KRT18, IF rod domain-containing protein in Canis lupus

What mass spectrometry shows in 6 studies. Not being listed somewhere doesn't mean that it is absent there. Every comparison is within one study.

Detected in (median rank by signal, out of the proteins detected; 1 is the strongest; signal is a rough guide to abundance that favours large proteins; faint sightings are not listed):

SI-6 cells (Canis lupus familiaris with Influenza A virus) | rank 8 of 1300 (1 study)
MDCK cells (Canis lupus familiaris with Influenza A virus) | rank 12 of 1300 (1 study)
mammary tumor | rank 130 of 2000 (1 study)
endothelial colony-forming cells | rank 1600 of 7200 (1 study)

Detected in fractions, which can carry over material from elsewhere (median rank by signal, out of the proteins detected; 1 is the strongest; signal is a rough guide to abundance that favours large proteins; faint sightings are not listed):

distal colon, mucus | rank 18 of 3600 (1 study)
cecum, mucus | rank 19 of 2700 (1 study)
proximal colon, mucus | rank 21 of 3200 (1 study)
ileum, mucus | rank 21 of 3100 (1 study)
jejunum, mucus | rank 61 of 3500 (1 study)
duodenum, mucus | rank 85 of 3300 (1 study)
MDCK cells, extracellular vesicles | rank 92 of 680 (2 studies, 75 to 110)